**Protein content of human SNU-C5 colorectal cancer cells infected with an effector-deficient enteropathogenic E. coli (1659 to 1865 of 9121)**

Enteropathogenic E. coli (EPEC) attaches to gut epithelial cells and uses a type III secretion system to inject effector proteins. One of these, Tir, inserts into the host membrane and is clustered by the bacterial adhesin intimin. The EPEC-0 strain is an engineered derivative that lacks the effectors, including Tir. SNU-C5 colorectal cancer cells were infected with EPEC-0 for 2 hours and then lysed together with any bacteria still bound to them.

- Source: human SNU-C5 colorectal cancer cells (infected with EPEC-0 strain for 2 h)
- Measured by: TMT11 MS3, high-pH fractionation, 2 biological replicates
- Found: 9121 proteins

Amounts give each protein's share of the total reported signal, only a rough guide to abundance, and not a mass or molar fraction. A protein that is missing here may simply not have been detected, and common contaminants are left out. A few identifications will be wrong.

1659. Proteasome subunit alpha type-2 (PSMA2) [P25787]; 0.016%
1660. General transcription factor IIF subunit 2 (GTF2F2) [P13984]; 0.016%
1661. Ras suppressor protein 1 (RSU1) [Q15404]; 0.016%
1662. Proteasome subunit beta type-6 (PSMB6) [P28072]; 0.016%
1663. Serine/threonine-protein phosphatase 6 regulatory ankyrin repeat subunit A (ANKRD28) [O15084]; 0.016%
1664. mRNA-decapping enzyme 1A (DCP1A) [Q9NPI6]; 0.016%
1665. Coatomer subunit gamma-2 (COPG2) [Q9UBF2]; 0.016%
1666. Probable U3 small nucleolar RNA-associated protein 11 (UTP11) [Q9Y3A2]; 0.016%
1667. Chaperone protein DnaK (dnaK) [P0A6Y8] from Escherichia coli; 0.016%
1668. Integrin-linked kinase-associated serine/threonine phosphatase 2C (ILKAP) [Q9H0C8]; 0.016%
1669. m7GpppX diphosphatase (DCPS) [Q96C86]; 0.016%
1670. Zinc finger CCCH domain-containing protein 4 (ZC3H4) [Q9UPT8]; 0.016%
1671. Zinc finger protein ZPR1 (ZPR1) [O75312]; 0.016%
1672. Geranylgeranyl transferase type-2 subunit alpha (RABGGTA) [Q92696]; 0.016%
1673. Ras-related protein Rab-1A (RAB1A) [P62820]; 0.016%
1674. DNA polymerase delta catalytic subunit (POLD1) [P28340]; 0.016%
1675. Serine/arginine-rich splicing factor 11 (SRSF11) [Q05519]; 0.016%
1676. Mucosa-associated lymphoid tissue lymphoma translocation protein 1 (MALT1) [Q9UDY8]; 0.016%
1677. Coiled-coil and C2 domain-containing protein 1A (CC2D1A) [Q6P1N0]; 0.016%
1678. Pre-mRNA-splicing factor ATP-dependent RNA helicase DHX16 (DHX16) [O60231]; 0.016%
1679. Signal transducer and activator of transcription 6 (STAT6) [P42226]; 0.016%
1680. Transgelin (TAGLN) [Q01995]; 0.016%
1681. Fanconi anemia group I protein (FANCI) [Q9NVI1]; 0.016%
1682. DNA damage-binding protein 2 (DDB2) [Q92466]; 0.016%
1683. UDP-N-acetylhexosamine pyrophosphorylase (UAP1) [Q16222]; 0.016%
1684. Major outer membrane lipoprotein Lpp (lpp) [P69776] from Escherichia coli; 0.016%
1685. Rho GTPase-activating protein 12 (ARHGAP12) [Q8IWW6]; 0.016%
1686. SWI/SNF-related matrix-associated actin-dependent regulator of chromatin subfamily A containing DEAD/H box 1 (SMARCAD1) [Q9H4L7]; 0.016%
1687. Histone H1.0 (H1-0) [P07305]; 0.016%
1688. Kinesin light chain 2 (KLC2) [Q9H0B6]; 0.016%
1689. Kinesin-like protein KIF20B (KIF20B) [Q96Q89]; 0.016%
1690. Acidic leucine-rich nuclear phosphoprotein 32 family member A (ANP32A) [P39687]; 0.016%
1691. Translocon-associated protein subunit alpha (SSR1) [P43307]; 0.016%
1692. Large ribosomal subunit protein mL39 (MRPL39) [Q9NYK5]; 0.016%
1693. CLIP-associating protein 1 (CLASP1) [Q7Z460]; 0.016%
1694. Serine/threonine-protein kinase PLK1 (PLK1) [P53350]; 0.016%
1695. Aspartyl aminopeptidase (DNPEP) [Q9ULA0]; 0.016%
1696. Actin-related protein 2/3 complex subunit 5 (ARPC5) [O15511]; 0.016%
1697. Dual specificity mitogen-activated protein kinase kinase 1 (MAP2K1) [Q02750]; 0.016%
1698. Melanoma-associated antigen D2 (MAGED2) [Q9UNF1]; 0.016%
1699. TATA-binding protein-associated factor 172 (BTAF1) [O14981]; 0.016%
1700. Protein SCAF11 (SCAF11) [Q99590]; 0.016%
1701. Chromatin assembly factor 1 subunit A (CHAF1A) [Q13111]; 0.016%
1702. Serine/threonine-protein phosphatase 6 catalytic subunit (PPP6C) [O00743]; 0.016%
1703. BOS complex subunit NCLN (NCLN) [Q969V3]; 0.016%
1704. Surfeit locus protein 6 (SURF6) [O75683]; 0.016%
1705. Outer membrane protein A (ompA) [P0A910] from Escherichia coli; 0.016%
1706. Elongation factor Ts, mitochondrial (TSFM) [P43897]; 0.016%
1707. Delta(14)-sterol reductase LBR (LBR) [Q14739]; 0.016%
1708. Probable ATP-dependent RNA helicase DDX41 (DDX41) [Q9UJV9]; 0.016%
1709. Eukaryotic translation initiation factor 1A, X-chromosomal (EIF1AX) [P47813]; 0.016%
1710. Mitotic spindle assembly checkpoint protein MAD1 (MAD1L1) [Q9Y6D9]; 0.016%
1711. Phosphoglycerate kinase (pgk) [P0A799] from Escherichia coli; 0.016%
1712. Putative RNA-binding protein Luc7-like 2 (LUC7L2) [Q9Y383]; 0.016%
1713. Replication factor C subunit 5 (RFC5) [P40937]; 0.016%
1714. Heterogeneous nuclear ribonucleoprotein L-like (HNRNPLL) [Q8WVV9]; 0.016%
1715. DNA-directed RNA polymerase I subunit RPA49 (POLR1E) [Q9GZS1]; 0.016%
1716. NHP2-like protein 1 (SNU13) [P55769]; 0.016%
1717. Glycerol-3-phosphate phosphatase (PGP) [A6NDG6]; 0.016%
1718. Secernin-1 (SCRN1) [Q12765]; 0.016%
1719. Probable helicase senataxin (SETX) [Q7Z333]; 0.016%
1720. Ras-related protein Rab-2A (RAB2A) [P61019]; 0.016%
1721. Transmembrane 9 superfamily member 3 (TM9SF3) [Q9HD45]; 0.016%
1722. Remodeling and spacing factor 1 (RSF1) [Q96T23]; 0.016%
1723. Synaptobrevin homolog YKT6 (YKT6) [O15498]; 0.016%
1724. Polynucleotide 5'-hydroxyl-kinase NOL9 (NOL9) [Q5SY16]; 0.016%
1725. Mitochondrial import receptor subunit TOM40 homolog (TOMM40) [O96008]; 0.016%
1726. Phospholipid hydroperoxide glutathione peroxidase GPX4 (GPX4) [P36969]; 0.016%
1727. Cleavage and polyadenylation specificity factor subunit 3 (CPSF3) [Q9UKF6]; 0.016%
1728. Twinfilin-2 (TWF2) [Q6IBS0]; 0.016%
1729. 5'-nucleotidase domain-containing protein 3 (NT5DC3) [Q86UY8]; 0.016%
1730. Astrocytic phosphoprotein PEA-15 (PEA15) [Q15121]; 0.016%
1731. V-type proton ATPase subunit d 1 (ATP6V0D1) [P61421]; 0.016%
1732. Guanine nucleotide-exchange factor SEC12 (PREB) [Q9HCU5]; 0.016%
1733. Dual specificity mitogen-activated protein kinase kinase 2 (MAP2K2) [P36507]; 0.016%
1734. Vacuolar protein sorting-associated protein 29 (VPS29) [Q9UBQ0]; 0.016%
1735. Regulation of nuclear pre-mRNA domain-containing protein 1B (RPRD1B) [Q9NQG5]; 0.016%
1736. EF-hand domain-containing protein D2 (EFHD2) [Q96C19]; 0.016%
1737. CLIP-associating protein 2 (CLASP2) [O75122]; 0.016%
1738. Leucine-rich repeat-containing protein 40 (LRRC40) [Q9H9A6]; 0.016%
1739. DNA-directed RNA polymerase III subunit RPC1 (POLR3A) [O14802]; 0.016%
1740. Cyclin-G-associated kinase (GAK) [O14976]; 0.015%
1741. Small ribosomal subunit protein uS15m (MRPS15) [P82914]; 0.015%
1742. 2,3-bisphosphoglycerate-dependent phosphoglycerate mutase (gpmA) [P62707] from Escherichia coli; 0.015%
1743. Histone deacetylase 2 (HDAC2) [Q92769]; 0.015%
1744. Pyrroline-5-carboxylate reductase 1, mitochondrial (PYCR1) [P32322]; 0.015%
1745. Protein FAM114A2 (FAM114A2) [Q9NRY5]; 0.015%
1746. Serine/threonine-protein phosphatase 2A 56 kDa regulatory subunit delta isoform (PPP2R5D) [Q14738]; 0.015%
1747. Serine/threonine-protein kinase OSR1 (OXSR1) [O95747]; 0.015%
1748. Tumor-associated calcium signal transducer 2 (TACSTD2) [P09758]; 0.015%
1749. Large ribosomal subunit protein mL38 (MRPL38) [Q96DV4]; 0.015%
1750. Lipoma-preferred partner (LPP) [Q93052]; 0.015%
1751. Carboxymethylenebutenolidase homolog (CMBL) [Q96DG6]; 0.015%
1752. Protein FAM162A (FAM162A) [Q96A26]; 0.015%
1753. Adapter SH3BGRL (SH3BGRL) [O75368]; 0.015%
1754. Gamma-enolase (ENO2) [P09104]; 0.015%
1755. Charged multivesicular body protein 4b (CHMP4B) [Q9H444]; 0.015%
1756. Receptor expression-enhancing protein 5 (REEP5) [Q00765]; 0.015%
1757. Methionine aminopeptidase 2 (METAP2) [P50579]; 0.015%
1758. Tropomyosin alpha-4 chain (TPM4) [P67936]; 0.015%
1759. Protein ITPRID2 (ITPRID2) [P28290]; 0.015%
1760. N-acylneuraminate cytidylyltransferase (CMAS) [Q8NFW8]; 0.015%
1761. Mannosyl-oligosaccharide glucosidase (MOGS) [Q13724]; 0.015%
1762. Calmodulin-regulated spectrin-associated protein 2 (CAMSAP2) [Q08AD1]; 0.015%
1763. SR-related and CTD-associated factor 4 (SCAF4) [O95104]; 0.015%
1764. Nucleoporin NDC1 (NDC1) [Q9BTX1]; 0.015%
1765. Rab11 family-interacting protein 1 (RAB11FIP1) [Q6WKZ4]; 0.015%
1766. Malignant T-cell-amplified sequence 1 (MCTS1) [Q9ULC4]; 0.015%
1767. 26S proteasome non-ATPase regulatory subunit 5 (PSMD5) [Q16401]; 0.015%
1768. NADH dehydrogenase [ubiquinone] 1 alpha subcomplex subunit 10, mitochondrial (NDUFA10) [O95299]; 0.015%
1769. Peroxisomal biogenesis factor 19 (PEX19) [P40855]; 0.015%
1770. Exocyst complex component 4 (EXOC4) [Q96A65]; 0.015%
1771. Telomere length regulation protein TEL2 homolog (TELO2) [Q9Y4R8]; 0.015%
1772. Transcriptional repressor p66-beta (GATAD2B) [Q8WXI9]; 0.015%
1773. Vacuolar protein sorting-associated protein 4B (VPS4B) [O75351]; 0.015%
1774. Anaphase-promoting complex subunit 1 (ANAPC1) [Q9H1A4]; 0.015%
1775. Ribose-phosphate pyrophosphokinase 2 (PRPS2) [P11908]; 0.015%
1776. Bromodomain adjacent to zinc finger domain protein 1A (BAZ1A) [Q9NRL2]; 0.015%
1777. La-related protein 7 (LARP7) [Q4G0J3]; 0.015%
1778. 14 kDa phosphohistidine phosphatase (PHPT1) [Q9NRX4]; 0.015%
1779. Protein arginine N-methyltransferase 3 (PRMT3) [O60678]; 0.015%
1780. F-actin-uncapping protein LRRC16A (CARMIL1) [Q5VZK9]; 0.015%
1781. NADP-dependent malic enzyme (ME1) [P48163]; 0.015%
1782. Leucine zipper transcription factor-like protein 1 (LZTFL1) [Q9NQ48]; 0.015%
1783. Adenylosuccinate lyase (ADSL) [P30566]; 0.015%
1784. Unconventional myosin-IXb (MYO9B) [Q13459]; 0.015%
1785. Copine-1 (CPNE1) [Q99829]; 0.015%
1786. Ubiquitin carboxyl-terminal hydrolase isozyme L3 (UCHL3) [P15374]; 0.015%
1787. Small ribosomal subunit protein uS7m (MRPS7) [Q9Y2R9]; 0.015%
1788. Argininosuccinate lyase (ASL) [P04424]; 0.015%
1789. Profilin-2 (PFN2) [P35080]; 0.015%
1790. Protein ERGIC-53 (LMAN1) [P49257]; 0.015%
1791. La-related protein 4B (LARP4B) [Q92615]; 0.015%
1792. Acyl-CoA-binding protein (DBI) [P07108]; 0.015%
1793. Ubiquitin carboxyl-terminal hydrolase 15 (USP15) [Q9Y4E8]; 0.015%
1794. RNA-binding protein 8A (RBM8A) [Q9Y5S9]; 0.015%
1795. BRCA2 and CDKN1A-interacting protein (BCCIP) [Q9P287]; 0.015%
1796. Tetratricopeptide repeat protein 4 (TTC4) [O95801]; 0.015%
1797. Biorientation of chromosomes in cell division protein 1-like 1 (BOD1L1) [Q8NFC6]; 0.015%
1798. Large ribosomal subunit protein uL15m (MRPL15) [Q9P015]; 0.015%
1799. Nascent polypeptide-associated complex subunit alpha (NACA) [Q13765]; 0.015%
1800. Signal peptidase complex subunit 2 (SPCS2) [Q15005]; 0.015%
1801. Actin-related protein 2/3 complex subunit 1A (ARPC1A) [Q92747]; 0.015%
1802. Myotrophin (MTPN) [P58546]; 0.015%
1803. Pre-mRNA 3'-end-processing factor FIP1 (FIP1L1) [Q6UN15]; 0.015%
1804. Single-stranded DNA-binding protein, mitochondrial (SSBP1) [Q04837]; 0.015%
1805. Pyridoxal phosphate homeostasis protein (PLPBP) [O94903]; 0.015%
1806. Deoxycytidine kinase (DCK) [P27707]; 0.015%
1807. Origin recognition complex subunit 3 (ORC3) [Q9UBD5]; 0.015%
1808. DNA-directed RNA polymerase, mitochondrial (POLRMT) [O00411]; 0.015%
1809. Ras GTPase-activating protein-binding protein 2 (G3BP2) [Q9UN86]; 0.015%
1810. Integrator complex subunit 1 (INTS1) [Q8N201]; 0.015%
1811. Methionine adenosyltransferase 2 subunit beta (MAT2B) [Q9NZL9]; 0.015%
1812. Torsin-1A-interacting protein 2 (TOR1AIP2) [Q8NFQ8]; 0.015%
1813. Dual E2 ubiquitin-conjugating enzyme/E3 ubiquitin-protein ligase BIRC6 (BIRC6) [Q9NR09]; 0.015%
1814. Fructose-bisphosphate aldolase C (ALDOC) [P09972]; 0.015%
1815. Large ribosomal subunit protein uL29 (RPL35) [P42766]; 0.015%
1816. Nuclear pore complex protein Nup85 (NUP85) [Q9BW27]; 0.015%
1817. Small ribosomal subunit protein uS11 (RPS14) [P62263]; 0.015%
1818. SRA stem-loop-interacting RNA-binding protein, mitochondrial (SLIRP) [Q9GZT3]; 0.015%
1819. Cytochrome c oxidase subunit NDUFA4 (NDUFA4) [O00483]; 0.015%
1820. Elongin-B (ELOB) [Q15370]; 0.015%
1821. Nucleolar protein 8 (NOL8) [Q76FK4]; 0.015%
1822. Prefoldin subunit 1 (PFDN1) [O60925]; 0.015%
1823. Poly(rC)-binding protein 2 (PCBP2) [Q15366]; 0.015%
1824. Mitochondrial disaggregase (CLPB) [Q9H078]; 0.015%
1825. Proteasomal ubiquitin receptor ADRM1 (ADRM1) [Q16186]; 0.015%
1826. Chloride channel CLIC-like protein 1 (CLCC1) [Q96S66]; 0.015%
1827. 45 kDa calcium-binding protein (SDF4) [Q9BRK5]; 0.015%
1828. Ras GTPase-activating protein 1 (RASA1) [P20936]; 0.015%
1829. Ferrochelatase, mitochondrial (FECH) [P22830]; 0.015%
1830. Rho guanine nucleotide exchange factor 18 (ARHGEF18) [Q6ZSZ5]; 0.015%
1831. U6 snRNA-associated Sm-like protein LSm2 (LSM2) [Q9Y333]; 0.015%
1832. Small ribosomal subunit protein mS35 (MRPS35) [P82673]; 0.015%
1833. Very-long-chain 3-oxoacyl-CoA reductase (HSD17B12) [Q53GQ0]; 0.015%
1834. Sorting nexin-12 (SNX12) [Q9UMY4]; 0.015%
1835. Colicin I receptor (cirA) [P17315] from Escherichia coli; 0.015%
1836. Small ribosomal subunit protein mS31 (MRPS31) [Q92665]; 0.015%
1837. E3 ubiquitin-protein ligase ARIH1 (ARIH1) [Q9Y4X5]; 0.015%
1838. Glycerophosphodiester phosphodiesterase, periplasmic (glpQ) [P09394] from Escherichia coli; 0.015%
1839. Serine/threonine-protein kinase ATR (ATR) [Q13535]; 0.015%
1840. Armadillo repeat-containing protein 6 (ARMC6) [Q6NXE6]; 0.015%
1841. 5'-3' exoribonuclease 1 (XRN1) [Q8IZH2]; 0.015%
1842. V-type proton ATPase subunit B, brain isoform (ATP6V1B2) [P21281]; 0.015%
1843. Superkiller complex protein 8 (SKIC8) [Q9GZS3]; 0.015%
1844. Synaptojanin-2-binding protein (SYNJ2BP) [P57105]; 0.015%
1845. Rho-related GTP-binding protein RhoF (RHOF) [Q9HBH0]; 0.015%
1846. U2 small nuclear ribonucleoprotein B'' (SNRPB2) [P08579]; 0.015%
1847. Large ribosomal subunit protein uL1 (rplA) [P0A7L0] from Escherichia coli; 0.015%
1848. Coatomer subunit epsilon (COPE) [O14579]; 0.015%
1849. Chaperonin GroEL (groEL) [P0A6F5] from Escherichia coli; 0.015%
1850. ATP-dependent RNA helicase DDX39A (DDX39A) [O00148]; 0.015%
1851. Peptidyl-prolyl cis-trans isomerase-like 3 (PPIL3) [Q9H2H8]; 0.015%
1852. Coiled-coil domain-containing protein 124 (CCDC124) [Q96CT7]; 0.015%
1853. Prefoldin subunit 4 (PFDN4) [Q9NQP4]; 0.014%
1854. Bystin (BYSL) [Q13895]; 0.014%
1855. Rab GTPase-activating protein 1 (RABGAP1) [Q9Y3P9]; 0.014%
1856. Kinetochore protein NDC80 homolog (NDC80) [O14777]; 0.014%
1857. E3 ubiquitin-protein ligase UBR5 (UBR5) [O95071]; 0.014%
1858. Serine--tRNA ligase, mitochondrial (SARS2) [Q9NP81]; 0.014%
1859. Lysosome membrane protein 2 (SCARB2) [Q14108]; 0.014%
1860. Protein strawberry notch homolog 1 (SBNO1) [A3KN83]; 0.014%
1861. RNA-binding protein EWS (EWSR1) [Q01844]; 0.014%
1862. Negative elongation factor A (NELFA) [Q9H3P2]; 0.014%
1863. Proteasome subunit beta type-1 (PSMB1) [P20618]; 0.014%
1864. GRIP and coiled-coil domain-containing protein 2 (GCC2) [Q8IWJ2]; 0.014%
1865. Zinc finger Ran-binding domain-containing protein 2 (ZRANB2) [O95218]; 0.014%